Glycogen debranching enzyme (AGL) in Oryctolagus cuniculus

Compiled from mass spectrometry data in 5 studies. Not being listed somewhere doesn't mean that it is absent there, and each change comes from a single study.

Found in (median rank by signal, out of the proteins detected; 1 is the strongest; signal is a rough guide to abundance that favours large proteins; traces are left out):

• heart left ventricle	no. 87 of 4300 (1 study)
• liver	no. 190 of 800 (3 studies, 140 to 230)
• liver (Oryctolagus cuniculus with Rabbit haemorrhagic disease virus)	no. 260 of 1200 (1 study)

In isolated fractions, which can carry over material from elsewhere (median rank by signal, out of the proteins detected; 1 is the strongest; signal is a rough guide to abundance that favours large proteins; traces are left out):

• brain, extracellular vesicles	no. 310 of 1600 (1 study)